== Extracellular vesicle proteins from untreated human HCT116 colorectal cancer cells [1-184 of 1842] ==

HCT116 colorectal cancer cells were grown for 18 hours without lipopolysaccharide. Vesicles were then recovered from the concentrated conditioned medium by ultracentrifugation at 100,000 g. The pellet is a crude extracellular vesicle fraction used as the untreated reference.

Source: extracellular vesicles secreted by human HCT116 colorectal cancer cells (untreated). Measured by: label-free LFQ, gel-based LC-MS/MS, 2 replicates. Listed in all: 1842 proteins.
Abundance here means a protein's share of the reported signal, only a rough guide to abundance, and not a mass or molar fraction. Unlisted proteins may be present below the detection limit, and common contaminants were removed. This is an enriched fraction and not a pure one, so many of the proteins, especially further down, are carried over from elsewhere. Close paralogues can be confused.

{"rank": 1, "symbol": "HSP90AB1/HSP90AB3P", "protein_name": "Heat shock protein HSP 90-beta", "abundance (ppm)": 39000, "annotated_in": "cytoplasm and melanosome"}
{"rank": 2, "symbol": "H2AC14/H2AC12/H2AC18/…", "protein_name": "Histone H2A type 1-J", "abundance (ppm)": 32000, "annotated_in": "nucleus and chromosome"}
{"rank": 3, "symbol": "GAPDH/GAPDHS", "protein_name": "Glyceraldehyde-3-phosphate dehydrogenase", "abundance (ppm)": 31000, "annotated_in": "cytoplasm and cytosol"}
{"rank": 4, "symbol": "ANXA2/ANXA2P2", "protein_name": "Annexin A2", "abundance (ppm)": 25000, "annotated_in": "secreted and extracellular space"}
{"rank": 5, "symbol": "EEF1A1/EEF1A1P5", "protein_name": "Elongation factor 1-alpha 1", "abundance (ppm)": 19000, "annotated_in": "cytoplasm and nucleus"}
{"rank": 6, "symbol": "LGALS3BP", "protein_name": "Galectin-3-binding protein", "abundance (ppm)": 18000, "annotated_in": "secreted and extracellular space"}
{"rank": 7, "symbol": "FASN", "protein_name": "Fatty acid synthase", "abundance (ppm)": 17000, "annotated_in": "cytoplasm and melanosome"}
{"rank": 8, "symbol": "ENO1", "protein_name": "Alpha-enolase", "abundance (ppm)": 16000, "annotated_in": "cytoplasm and cell membrane"}
{"rank": 9, "symbol": "H4C1", "protein_name": "Histone H4", "abundance (ppm)": 16000, "annotated_in": "nucleus and chromosome"}
{"rank": 10, "symbol": "HSPA8", "protein_name": "Heat shock cognate 71 kDa protein", "abundance (ppm)": 15000, "annotated_in": "cytoplasm and melanosome"}
{"rank": 11, "symbol": "H3C15/H3-3A/H3-4/…", "protein_name": "Histone H3.2", "abundance (ppm)": 13000, "annotated_in": "nucleus and chromosome"}
{"rank": 12, "symbol": "EEF2", "protein_name": "Elongation factor 2", "abundance (ppm)": 13000, "annotated_in": "cytoplasm and nucleus"}
{"rank": 13, "symbol": "PDCD6IP", "protein_name": "Programmed cell death 6-interacting protein", "abundance (ppm)": 12000, "annotated_in": "cytoplasm and cytosol"}
{"rank": 14, "symbol": "YWHAZ", "protein_name": "14-3-3 protein zeta/delta", "abundance (ppm)": 12000, "annotated_in": "cytoplasm and melanosome"}
{"rank": 15, "symbol": "CLTC", "protein_name": "Clathrin heavy chain 1", "abundance (ppm)": 12000, "annotated_in": "cytoplasmic vesicle membrane and membrane"}
{"rank": 16, "symbol": "PKM/PKLR", "protein_name": "Pyruvate kinase PKM", "abundance (ppm)": 12000, "annotated_in": "cytoplasm and nucleus"}
{"rank": 17, "symbol": "ANXA6", "protein_name": "Annexin", "abundance (ppm)": 12000, "annotated_in": ""}
{"rank": 18, "symbol": "ATP1A1", "protein_name": "Sodium/potassium-transporting ATPase subunit alpha-1", "abundance (ppm)": 11000, "annotated_in": "cell membrane and basolateral cell membrane"}
{"rank": 19, "symbol": "ANXA1", "protein_name": "Annexin A1", "abundance (ppm)": 10000, "annotated_in": "nucleus and cytoplasm"}
{"rank": 20, "symbol": "H2BC14/H2BC15/H2BC9/…", "protein_name": "Histone H2B type 1-M", "abundance (ppm)": 8500, "annotated_in": "nucleus and chromosome"}
{"rank": 21, "symbol": "LDHB/LDHC", "protein_name": "L-lactate dehydrogenase B chain", "abundance (ppm)": 8400, "annotated_in": "cytoplasm and mitochondrion"}
{"rank": 22, "symbol": "TUBB4B", "protein_name": "Tubulin beta-4B chain", "abundance (ppm)": 8100, "annotated_in": "cytoplasm and cytoskeleton"}
{"rank": 23, "symbol": "HSP90AA1/HSP90AA2P/HSP90AA4P", "protein_name": "Heat shock protein HSP 90-alpha", "abundance (ppm)": 7700, "annotated_in": "nucleus and cytoplasm"}
{"rank": 24, "symbol": "LDHA", "protein_name": "L-lactate dehydrogenase A chain", "abundance (ppm)": 7500, "annotated_in": "cytoplasm"}
{"rank": 25, "symbol": "RPS27A/UBA52", "protein_name": "Ubiquitin-ribosomal protein eS31 fusion protein", "abundance (ppm)": 7200, "annotated_in": "cytoplasm and nucleus"}
{"rank": 26, "symbol": "EZR", "protein_name": "Ezrin", "abundance (ppm)": 7100, "annotated_in": "apical cell membrane and cell projection"}
{"rank": 27, "symbol": "PTGFRN", "protein_name": "Prostaglandin F2 receptor negative regulator", "abundance (ppm)": 7000, "annotated_in": "endoplasmic reticulum and Golgi"}
{"rank": 28, "symbol": "ALDOA", "protein_name": "Fructose-bisphosphate aldolase A", "abundance (ppm)": 6900, "annotated_in": "cytoplasm and myofibril"}
{"rank": 29, "symbol": "PRDX1", "protein_name": "Peroxiredoxin-1", "abundance (ppm)": 6300, "annotated_in": "cytoplasm and melanosome"}
{"rank": 30, "symbol": "PPIA/PPIAL4A/PPIAL4D", "protein_name": "Peptidyl-prolyl cis-trans isomerase A", "abundance (ppm)": 6100, "annotated_in": "cytoplasm and secreted"}
{"rank": 31, "symbol": "EPCAM", "protein_name": "Epithelial cell adhesion molecule", "abundance (ppm)": 6100, "annotated_in": "lateral cell membrane and cell junction"}
{"rank": 32, "symbol": "ITGB1", "protein_name": "Integrin beta-1", "abundance (ppm)": 5900, "annotated_in": "cell membrane and cell projection"}
{"rank": 33, "symbol": "ANXA5", "protein_name": "Annexin A5", "abundance (ppm)": 5700, "annotated_in": ""}
{"rank": 34, "symbol": "NME2", "protein_name": "Nucleoside diphosphate kinase B", "abundance (ppm)": 5600, "annotated_in": "cytoplasm and cell projection"}
{"rank": 35, "symbol": "CFL1", "protein_name": "Cofilin-1", "abundance (ppm)": 5500, "annotated_in": "nucleus and cytoplasm"}
{"rank": 36, "symbol": "MSN", "protein_name": "Moesin", "abundance (ppm)": 5400, "annotated_in": "cell membrane and cytoplasm"}
{"rank": 37, "symbol": "SLC3A2", "protein_name": "Amino acid transporter heavy chain SLC3A2", "abundance (ppm)": 4800, "annotated_in": "apical cell membrane and cell membrane"}
{"rank": 38, "symbol": "H1-4", "protein_name": "Histone H1.4", "abundance (ppm)": 4600, "annotated_in": "nucleus and chromosome"}
{"rank": 39, "symbol": "ITGA3", "protein_name": "Integrin alpha-3", "abundance (ppm)": 4500, "annotated_in": "cell membrane and cell projection"}
{"rank": 40, "symbol": "RPL10A", "protein_name": "Large ribosomal subunit protein uL1", "abundance (ppm)": 4500, "annotated_in": "cytoplasm"}
{"rank": 41, "symbol": "CSE1L", "protein_name": "Exportin-2", "abundance (ppm)": 4400, "annotated_in": "cytoplasm and nucleus"}
{"rank": 42, "symbol": "BSG", "protein_name": "Basigin", "abundance (ppm)": 4400, "annotated_in": "melanosome and cell membrane"}
{"rank": 43, "symbol": "HSPG2", "protein_name": "Basement membrane-specific heparan sulfate proteoglycan core protein", "abundance (ppm)": 4300, "annotated_in": "secreted and extracellular space"}
{"rank": 44, "symbol": "KRT18", "protein_name": "Keratin, type I cytoskeletal 18", "abundance (ppm)": 4300, "annotated_in": "nucleus and cytoplasm"}
{"rank": 45, "symbol": "DKK1/DKK2", "protein_name": "Dickkopf-related protein 1", "abundance (ppm)": 4100, "annotated_in": "secreted"}
{"rank": 46, "symbol": "RPS8", "protein_name": "Small ribosomal subunit protein eS8", "abundance (ppm)": 4000, "annotated_in": "cytoplasm and membrane"}
{"rank": 47, "symbol": "ITGB4", "protein_name": "Integrin beta-4", "abundance (ppm)": 4000, "annotated_in": "cell membrane and cell junction"}
{"rank": 48, "symbol": "TPI1", "protein_name": "Triosephosphate isomerase", "abundance (ppm)": 3900, "annotated_in": "cytoplasm"}
{"rank": 49, "symbol": "SDCBP", "protein_name": "Syntenin-1", "abundance (ppm)": 3800, "annotated_in": "cell junction and focal adhesion"}
{"rank": 50, "symbol": "ACTN4", "protein_name": "Alpha-actinin-4", "abundance (ppm)": 3600, "annotated_in": "nucleus and cytoplasm"}
{"rank": 51, "symbol": "PGK1", "protein_name": "Phosphoglycerate kinase 1", "abundance (ppm)": 3600, "annotated_in": "cytoplasm and cytosol"}
{"rank": 52, "symbol": "MYH9/ACIN1", "protein_name": "Myosin-9", "abundance (ppm)": 3600, "annotated_in": "cytoplasm and cytoskeleton"}
{"rank": 53, "symbol": "EEF1G", "protein_name": "Elongation factor 1-gamma", "abundance (ppm)": 3500, "annotated_in": ""}
{"rank": 54, "symbol": "CLIC1", "protein_name": "Chloride intracellular channel protein 1", "abundance (ppm)": 3400, "annotated_in": "nucleus and cytoplasm"}
{"rank": 55, "symbol": "LMNA", "protein_name": "Prelamin-A/C", "abundance (ppm)": 3200, "annotated_in": "nucleus and nucleoplasm"}
{"rank": 56, "symbol": "MVP", "protein_name": "Major vault protein", "abundance (ppm)": 3200, "annotated_in": "cytoplasm and nucleus"}
{"rank": 57, "symbol": "RPS3A", "protein_name": "Small ribosomal subunit protein eS1", "abundance (ppm)": 3200, "annotated_in": "cytoplasm and nucleus"}
{"rank": 58, "symbol": "RAC1", "protein_name": "Ras-related C3 botulinum toxin substrate 1", "abundance (ppm)": 3100, "annotated_in": "cell membrane and melanosome"}
{"rank": 59, "symbol": "EPHA2", "protein_name": "Ephrin type-A receptor 2", "abundance (ppm)": 3100, "annotated_in": "cell membrane and cell projection"}
{"rank": 60, "symbol": "ITGA6", "protein_name": "Integrin alpha-6", "abundance (ppm)": 3100, "annotated_in": "cell membrane"}
{"rank": 61, "symbol": "PLEC", "protein_name": "Plectin", "abundance (ppm)": 3100, "annotated_in": "cytoplasm and cytoskeleton"}
{"rank": 62, "symbol": "HLA-A", "protein_name": "HLA class I histocompatibility antigen, A alpha chain", "abundance (ppm)": 3000, "annotated_in": "cell membrane and endoplasmic reticulum"}
{"rank": 63, "symbol": "FLNA", "protein_name": "Filamin-A", "abundance (ppm)": 3000, "annotated_in": "cytoplasm and cell cortex"}
{"rank": 64, "symbol": "YWHAE", "protein_name": "14-3-3 protein epsilon", "abundance (ppm)": 2900, "annotated_in": "nucleus and cytoplasm"}
{"rank": 65, "symbol": "CLU", "protein_name": "Clusterin", "abundance (ppm)": 2900, "annotated_in": "secreted and cytoplasm"}
{"rank": 66, "symbol": "PFN1", "protein_name": "Profilin-1", "abundance (ppm)": 2900, "annotated_in": "cytoplasm and cytoskeleton"}
{"rank": 67, "symbol": "CD9", "protein_name": "CD9 antigen", "abundance (ppm)": 2900, "annotated_in": "cell membrane and membrane"}
{"rank": 68, "symbol": "GNAI2/GNAT1/GNAT2/…", "protein_name": "Guanine nucleotide-binding protein G(i) subunit alpha-2", "abundance (ppm)": 2800, "annotated_in": "cytoplasm and cytoskeleton"}
{"rank": 69, "symbol": "GNB2/GNB4/GNB3", "protein_name": "Guanine nucleotide-binding protein G(I)/G(S)/G(T) subunit beta-2", "abundance (ppm)": 2800, "annotated_in": "cytoplasm and perinuclear region"}
{"rank": 70, "symbol": "HSPA1A", "protein_name": "Heat shock 70 kDa protein 1A/1B", "abundance (ppm)": 2800, "annotated_in": ""}
{"rank": 71, "symbol": "HSP90B1/HSP90B2P", "protein_name": "Endoplasmin", "abundance (ppm)": 2600, "annotated_in": "endoplasmic reticulum and sarcoplasmic reticulum lumen"}
{"rank": 72, "symbol": "SFN", "protein_name": "14-3-3 protein sigma", "abundance (ppm)": 2600, "annotated_in": "cytoplasm and nucleus"}
{"rank": 73, "symbol": "CTNNA1/CTNNA3", "protein_name": "Catenin alpha-1", "abundance (ppm)": 2600, "annotated_in": "cytoplasm and cytoskeleton"}
{"rank": 74, "symbol": "IQGAP1", "protein_name": "Ras GTPase-activating-like protein IQGAP1", "abundance (ppm)": 2600, "annotated_in": "cell membrane and nucleus"}
{"rank": 75, "symbol": "GNB1", "protein_name": "Guanine nucleotide-binding protein G(I)/G(S)/G(T) subunit beta-1", "abundance (ppm)": 2500, "annotated_in": ""}
{"rank": 76, "symbol": "HSPA5", "protein_name": "Endoplasmic reticulum chaperone BiP", "abundance (ppm)": 2500, "annotated_in": "endoplasmic reticulum and melanosome"}
{"rank": 77, "symbol": "TCP1", "protein_name": "T-complex protein 1 subunit alpha", "abundance (ppm)": 2400, "annotated_in": "cytoplasm and cytosol"}
{"rank": 78, "symbol": "MYOF", "protein_name": "Myoferlin", "abundance (ppm)": 2400, "annotated_in": "cell membrane and nucleus"}
{"rank": 79, "symbol": "RAN", "protein_name": "GTP-binding nuclear protein Ran", "abundance (ppm)": 2400, "annotated_in": "nucleus and cytoplasm"}
{"rank": 80, "symbol": "HNRNPA1", "protein_name": "Heterogeneous nuclear ribonucleoprotein A1", "abundance (ppm)": 2300, "annotated_in": "nucleus and cytoplasm"}
{"rank": 81, "symbol": "EIF4A1", "protein_name": "Eukaryotic initiation factor 4A-I", "abundance (ppm)": 2300, "annotated_in": "cytoplasm and perinuclear region"}
{"rank": 82, "symbol": "RPS3", "protein_name": "Small ribosomal subunit protein uS3", "abundance (ppm)": 2200, "annotated_in": "cytoplasm and nucleus"}
{"rank": 83, "symbol": "HSPB1", "protein_name": "Heat shock protein beta-1", "abundance (ppm)": 2200, "annotated_in": "cytoplasm and nucleus"}
{"rank": 84, "symbol": "CCT8", "protein_name": "T-complex protein 1 subunit theta", "abundance (ppm)": 2200, "annotated_in": "cytoplasm and cytoskeleton"}
{"rank": 85, "symbol": "XRCC5", "protein_name": "X-ray repair cross-complementing protein 5", "abundance (ppm)": 2200, "annotated_in": "nucleus and nucleolus"}
{"rank": 86, "symbol": "XRCC6", "protein_name": "X-ray repair cross-complementing protein 6", "abundance (ppm)": 2100, "annotated_in": "nucleus and chromosome"}
{"rank": 87, "symbol": "LGALS1", "protein_name": "Galectin-1", "abundance (ppm)": 2100, "annotated_in": "secreted and extracellular space"}
{"rank": 88, "symbol": "SLC16A3", "protein_name": "Monocarboxylate transporter 4", "abundance (ppm)": 2100, "annotated_in": "cell membrane and basolateral cell membrane"}
{"rank": 89, "symbol": "CCT3", "protein_name": "T-complex protein 1 subunit gamma", "abundance (ppm)": 2100, "annotated_in": "cytoplasm"}
{"rank": 90, "symbol": "CPNE3", "protein_name": "Copine-3", "abundance (ppm)": 2000, "annotated_in": "nucleus and cytoplasm"}
{"rank": 91, "symbol": "SLC38A2", "protein_name": "Sodium-coupled neutral amino acid symporter 2", "abundance (ppm)": 2000, "annotated_in": "cell membrane"}
{"rank": 92, "symbol": "PGAM1/PGAM4/PGAM2", "protein_name": "Phosphoglycerate mutase 1", "abundance (ppm)": 2000, "annotated_in": ""}
{"rank": 93, "symbol": "AHCY", "protein_name": "Adenosylhomocysteinase", "abundance (ppm)": 2000, "annotated_in": "cytoplasm and melanosome"}
{"rank": 94, "symbol": "RPSA", "protein_name": "Small ribosomal subunit protein uS2", "abundance (ppm)": 2000, "annotated_in": "cell membrane and cytoplasm"}
{"rank": 95, "symbol": "RPS16", "protein_name": "Small ribosomal subunit protein uS9", "abundance (ppm)": 1900, "annotated_in": "cytoplasm and nucleus"}
{"rank": 96, "symbol": "RPL7A", "protein_name": "Large ribosomal subunit protein eL8", "abundance (ppm)": 1900, "annotated_in": "cytoplasm"}
{"rank": 97, "symbol": "DYNC1H1", "protein_name": "Cytoplasmic dynein 1 heavy chain 1", "abundance (ppm)": 1800, "annotated_in": "cytoplasm and cytoskeleton"}
{"rank": 98, "symbol": "CDCP1", "protein_name": "CUB domain-containing protein 1", "abundance (ppm)": 1800, "annotated_in": "cell membrane and secreted"}
{"rank": 99, "symbol": "JUP", "protein_name": "Junction plakoglobin", "abundance (ppm)": 1800, "annotated_in": ""}
{"rank": 100, "symbol": "RPL3/RPL3L", "protein_name": "Large ribosomal subunit protein uL3", "abundance (ppm)": 1800, "annotated_in": "nucleus and nucleolus"}
{"rank": 101, "symbol": "CCT5", "protein_name": "T-complex protein 1 subunit epsilon", "abundance (ppm)": 1800, "annotated_in": "cytoplasm and cytoskeleton"}
{"rank": 102, "symbol": "CCT2", "protein_name": "T-complex protein 1 subunit beta", "abundance (ppm)": 1700, "annotated_in": "cytoplasm"}
{"rank": 103, "symbol": "HNRNPK", "protein_name": "Heterogeneous nuclear ribonucleoprotein K", "abundance (ppm)": 1700, "annotated_in": "cytoplasm and nucleus"}
{"rank": 104, "symbol": "CCT7", "protein_name": "T-complex protein 1 subunit eta", "abundance (ppm)": 1700, "annotated_in": "cytoplasm"}
{"rank": 105, "symbol": "SLC1A5", "protein_name": "Neutral amino acid transporter B(0)", "abundance (ppm)": 1700, "annotated_in": "cell membrane and melanosome"}
{"rank": 106, "symbol": "CD59", "protein_name": "CD59 glycoprotein", "abundance (ppm)": 1700, "annotated_in": "cell membrane and secreted"}
{"rank": 107, "symbol": "RPL4", "protein_name": "Large ribosomal subunit protein uL4", "abundance (ppm)": 1700, "annotated_in": "cytoplasm"}
{"rank": 108, "symbol": "UBA1", "protein_name": "Ubiquitin-like modifier-activating enzyme 1", "abundance (ppm)": 1700, "annotated_in": "cytoplasm and mitochondrion"}
{"rank": 109, "symbol": "CTNNB1", "protein_name": "Catenin beta-1", "abundance (ppm)": 1700, "annotated_in": "cytoplasm and nucleus"}
{"rank": 110, "symbol": "TKT", "protein_name": "Transketolase", "abundance (ppm)": 1600, "annotated_in": ""}
{"rank": 111, "symbol": "TUBB/TUBB8B", "protein_name": "Tubulin beta chain", "abundance (ppm)": 1600, "annotated_in": "cytoplasm and cytoskeleton"}
{"rank": 112, "symbol": "ATP1B3", "protein_name": "Sodium/potassium-transporting ATPase subunit beta-3", "abundance (ppm)": 1600, "annotated_in": "apical cell membrane and basolateral cell membrane"}
{"rank": 113, "symbol": "ANXA3", "protein_name": "Annexin A3", "abundance (ppm)": 1600, "annotated_in": ""}
{"rank": 114, "symbol": "HNRNPA2B1", "protein_name": "Heterogeneous nuclear ribonucleoproteins A2/B1", "abundance (ppm)": 1600, "annotated_in": "nucleus and nucleoplasm"}
{"rank": 115, "symbol": "RPS18", "protein_name": "Small ribosomal subunit protein uS13", "abundance (ppm)": 1600, "annotated_in": "cytoplasm"}
{"rank": 116, "symbol": "ADAM10", "protein_name": "Disintegrin and metalloproteinase domain-containing protein 10", "abundance (ppm)": 1600, "annotated_in": "cell membrane and Golgi"}
{"rank": 117, "symbol": "FLNB", "protein_name": "Filamin-B", "abundance (ppm)": 1600, "annotated_in": "cytoplasm and cell cortex"}
{"rank": 118, "symbol": "ACLY", "protein_name": "ATP-citrate synthase", "abundance (ppm)": 1500, "annotated_in": "cytoplasm and cytosol"}
{"rank": 119, "symbol": "CENPF/VCAM1", "protein_name": "Centromere protein F", "abundance (ppm)": 1500, "annotated_in": "cytoplasm and perinuclear region"}
{"rank": 120, "symbol": "RPL7", "protein_name": "Large ribosomal subunit protein uL30", "abundance (ppm)": 1500, "annotated_in": "cytoplasm"}
{"rank": 121, "symbol": "EPRS1", "protein_name": "Bifunctional glutamate/proline--tRNA ligase", "abundance (ppm)": 1500, "annotated_in": "cytoplasm and cytosol"}
{"rank": 122, "symbol": "RPS4X", "protein_name": "Small ribosomal subunit protein eS4, X isoform", "abundance (ppm)": 1500, "annotated_in": "cytoplasm and nucleus"}
{"rank": 123, "symbol": "SLC16A1", "protein_name": "Monocarboxylate transporter 1", "abundance (ppm)": 1500, "annotated_in": "cell membrane and basolateral cell membrane"}
{"rank": 124, "symbol": "KPNB1", "protein_name": "Importin subunit beta-1", "abundance (ppm)": 1500, "annotated_in": "cytoplasm and nucleus"}
{"rank": 125, "symbol": "GDF15", "protein_name": "Growth/differentiation factor 15", "abundance (ppm)": 1500, "annotated_in": "secreted"}
{"rank": 126, "symbol": "FSCN1", "protein_name": "Fascin", "abundance (ppm)": 1400, "annotated_in": "cytoplasm and cytosol"}
{"rank": 127, "symbol": "COL18A1", "protein_name": "Collagen alpha-1(XVIII) chain", "abundance (ppm)": 1400, "annotated_in": "secreted and extracellular space"}
{"rank": 128, "symbol": "DHX9", "protein_name": "ATP-dependent RNA helicase A", "abundance (ppm)": 1400, "annotated_in": "nucleus and nucleoplasm"}
{"rank": 129, "symbol": "GANAB", "protein_name": "Neutral alpha-glucosidase AB", "abundance (ppm)": 1400, "annotated_in": "endoplasmic reticulum and Golgi"}
{"rank": 130, "symbol": "CCT4", "protein_name": "T-complex protein 1 subunit delta", "abundance (ppm)": 1400, "annotated_in": "cytoplasm and melanosome"}
{"rank": 131, "symbol": "MYO1C", "protein_name": "Unconventional myosin-Ic", "abundance (ppm)": 1400, "annotated_in": "cytoplasm and nucleus"}
{"rank": 132, "symbol": "STIP1", "protein_name": "Stress-induced-phosphoprotein 1", "abundance (ppm)": 1400, "annotated_in": "cytoplasm and nucleus"}
{"rank": 133, "symbol": "GPC1", "protein_name": "Glypican-1", "abundance (ppm)": 1400, "annotated_in": "cell membrane and endosome"}
{"rank": 134, "symbol": "PSMD2", "protein_name": "26S proteasome non-ATPase regulatory subunit 2", "abundance (ppm)": 1400, "annotated_in": ""}
{"rank": 135, "symbol": "ANXA4", "protein_name": "Annexin A4", "abundance (ppm)": 1400, "annotated_in": "zymogen granule membrane"}
{"rank": 136, "symbol": "YWHAG", "protein_name": "14-3-3 protein gamma", "abundance (ppm)": 1300, "annotated_in": "cytoplasm and cytosol"}
{"rank": 137, "symbol": "NPM1", "protein_name": "Nucleophosmin", "abundance (ppm)": 1300, "annotated_in": "nucleus and nucleolus"}
{"rank": 138, "symbol": "HNRNPU", "protein_name": "Heterogeneous nuclear ribonucleoprotein U", "abundance (ppm)": 1300, "annotated_in": "nucleus and chromosome"}
{"rank": 139, "symbol": "RACK1", "protein_name": "Small ribosomal subunit protein RACK1", "abundance (ppm)": 1300, "annotated_in": "cell membrane and cytoplasm"}
{"rank": 140, "symbol": "SLC7A5", "protein_name": "Large neutral amino acids transporter small subunit 1", "abundance (ppm)": 1300, "annotated_in": "apical cell membrane and cell membrane"}
{"rank": 141, "symbol": "HNRNPC/HNRNPCL1", "protein_name": "Heterogeneous nuclear ribonucleoproteins C1/C2", "abundance (ppm)": 1300, "annotated_in": "nucleus"}
{"rank": 142, "symbol": "RPL8", "protein_name": "Large ribosomal subunit protein uL2", "abundance (ppm)": 1300, "annotated_in": "cytoplasm"}
{"rank": 143, "symbol": "IST1", "protein_name": "IST1 homolog", "abundance (ppm)": 1300, "annotated_in": "cytoplasmic vesicle and cytoplasm"}
{"rank": 144, "symbol": "RHOA", "protein_name": "Transforming protein RhoA", "abundance (ppm)": 1300, "annotated_in": "cell membrane and cytoplasm"}
{"rank": 145, "symbol": "FABP5/FABP5P3", "protein_name": "Fatty acid-binding protein 5", "abundance (ppm)": 1300, "annotated_in": "cytoplasm and nucleus"}
{"rank": 146, "symbol": "PCNA", "protein_name": "Proliferating cell nuclear antigen", "abundance (ppm)": 1300, "annotated_in": "nucleus"}
{"rank": 147, "symbol": "ITGA2", "protein_name": "Integrin alpha-2", "abundance (ppm)": 1300, "annotated_in": "membrane"}
{"rank": 148, "symbol": "PFKP", "protein_name": "ATP-dependent 6-phosphofructokinase, platelet type", "abundance (ppm)": 1300, "annotated_in": "cytoplasm"}
{"rank": 149, "symbol": "HNRNPD", "protein_name": "Heterogeneous nuclear ribonucleoprotein D0", "abundance (ppm)": 1300, "annotated_in": "nucleus and cytoplasm"}
{"rank": 150, "symbol": "CD151", "protein_name": "CD151 antigen", "abundance (ppm)": 1300, "annotated_in": "cell membrane"}
{"rank": 151, "symbol": "RUVBL2", "protein_name": "RuvB-like 2", "abundance (ppm)": 1300, "annotated_in": "nucleus and nucleoplasm"}
{"rank": 152, "symbol": "RPL14", "protein_name": "Large ribosomal subunit protein eL14", "abundance (ppm)": 1200, "annotated_in": "cytoplasm"}
{"rank": 153, "symbol": "YWHAQ", "protein_name": "14-3-3 protein theta", "abundance (ppm)": 1200, "annotated_in": "cytoplasm"}
{"rank": 154, "symbol": "RPS2", "protein_name": "Small ribosomal subunit protein uS5", "abundance (ppm)": 1200, "annotated_in": "cytoplasm and nucleus"}
{"rank": 155, "symbol": "ANXA11", "protein_name": "Annexin A11", "abundance (ppm)": 1200, "annotated_in": "cytoplasm and melanosome"}
{"rank": 156, "symbol": "YWHAB", "protein_name": "14-3-3 protein beta/alpha", "abundance (ppm)": 1200, "annotated_in": "cytoplasm and melanosome"}
{"rank": 157, "symbol": "HSPD1", "protein_name": "60 kDa heat shock protein, mitochondrial", "abundance (ppm)": 1200, "annotated_in": "mitochondrion"}
{"rank": 158, "symbol": "RPL5", "protein_name": "Large ribosomal subunit protein uL18", "abundance (ppm)": 1200, "annotated_in": "cytoplasm and nucleus"}
{"rank": 159, "symbol": "RPLP0/RPLP0P6", "protein_name": "Large ribosomal subunit protein uL10", "abundance (ppm)": 1200, "annotated_in": "nucleus and cytoplasm"}
{"rank": 160, "symbol": "CTNND1", "protein_name": "Catenin delta-1", "abundance (ppm)": 1200, "annotated_in": "cell junction and adherens junction"}
{"rank": 161, "symbol": "GNAI1", "protein_name": "Guanine nucleotide-binding protein G(i) subunit alpha-1", "abundance (ppm)": 1200, "annotated_in": "nucleus and cytoplasm"}
{"rank": 162, "symbol": "PRDX6", "protein_name": "Peroxiredoxin-6", "abundance (ppm)": 1200, "annotated_in": "cytoplasm and lysosome"}
{"rank": 163, "symbol": "VCP", "protein_name": "Transitional endoplasmic reticulum ATPase", "abundance (ppm)": 1200, "annotated_in": "cytoplasm and cytosol"}
{"rank": 164, "symbol": "GPI", "protein_name": "Glucose-6-phosphate isomerase", "abundance (ppm)": 1100, "annotated_in": "cytoplasm and secreted"}
{"rank": 165, "symbol": "MDH1", "protein_name": "Malate dehydrogenase, cytoplasmic", "abundance (ppm)": 1100, "annotated_in": "cytoplasm and cytosol"}
{"rank": 166, "symbol": "RPS11", "protein_name": "Small ribosomal subunit protein uS17", "abundance (ppm)": 1100, "annotated_in": "cytoplasm and nucleus"}
{"rank": 167, "symbol": "CD81", "protein_name": "CD81 antigen", "abundance (ppm)": 1100, "annotated_in": "cell membrane and basolateral cell membrane"}
{"rank": 168, "symbol": "P4HB", "protein_name": "Protein disulfide-isomerase", "abundance (ppm)": 1100, "annotated_in": "endoplasmic reticulum and melanosome"}
{"rank": 169, "symbol": "PAICS", "protein_name": "Bifunctional phosphoribosylaminoimidazole carboxylase/phosphoribosylaminoimidazole succinocarboxamide synthetase", "abundance (ppm)": 1100, "annotated_in": ""}
{"rank": 170, "symbol": "PPP1CA", "protein_name": "Serine/threonine-protein phosphatase PP1-alpha catalytic subunit", "abundance (ppm)": 1100, "annotated_in": "cytoplasm and nucleus"}
{"rank": 171, "symbol": "PDIA3", "protein_name": "Protein disulfide-isomerase A3", "abundance (ppm)": 1000, "annotated_in": "endoplasmic reticulum and melanosome"}
{"rank": 172, "symbol": "CD44", "protein_name": "CD44 antigen", "abundance (ppm)": 1000, "annotated_in": "cell membrane and cell projection"}
{"rank": 173, "symbol": "IGFBP2", "protein_name": "Insulin-like growth factor-binding protein 2", "abundance (ppm)": 1000, "annotated_in": "secreted"}
{"rank": 174, "symbol": "VARS1", "protein_name": "Valine--tRNA ligase", "abundance (ppm)": 1000, "annotated_in": ""}
{"rank": 175, "symbol": "MTHFD1", "protein_name": "C-1-tetrahydrofolate synthase, cytoplasmic", "abundance (ppm)": 1000, "annotated_in": "cytoplasm"}
{"rank": 176, "symbol": "F11R", "protein_name": "Junctional adhesion molecule A", "abundance (ppm)": 1000, "annotated_in": "cell junction and tight junction"}
{"rank": 177, "symbol": "RPL10/RPL10L", "protein_name": "Large ribosomal subunit protein uL16", "abundance (ppm)": 1000, "annotated_in": "cytoplasm"}
{"rank": 178, "symbol": "AARS1", "protein_name": "Alanine--tRNA ligase, cytoplasmic", "abundance (ppm)": 1000, "annotated_in": "cytoplasm and nucleus"}
{"rank": 179, "symbol": "PPIB", "protein_name": "Peptidyl-prolyl cis-trans isomerase B", "abundance (ppm)": 1000, "annotated_in": "virion and endoplasmic reticulum"}
{"rank": 180, "symbol": "PARP1", "protein_name": "Poly [ADP-ribose] polymerase 1", "abundance (ppm)": 980, "annotated_in": "chromosome and nucleus"}
{"rank": 181, "symbol": "CCT6A", "protein_name": "T-complex protein 1 subunit zeta", "abundance (ppm)": 970, "annotated_in": "cytoplasm"}
{"rank": 182, "symbol": "SPARC", "protein_name": "SPARC", "abundance (ppm)": 970, "annotated_in": "secreted and extracellular space"}
{"rank": 183, "symbol": "VCAN", "protein_name": "Versican core protein", "abundance (ppm)": 970, "annotated_in": "secreted and extracellular space"}
{"rank": 184, "symbol": "WDR1", "protein_name": "WD repeat-containing protein 1", "abundance (ppm)": 960, "annotated_in": "cytoplasm and cytoskeleton"}

ALIX, syntenin-1, PTGFRN, annexins, EpCAM and integrins beta-1, alpha-3 and beta-4 point to vesicle-derived membrane material. Histones H2A, H3 and H4 are also abundant, a common feature of high-speed pellets.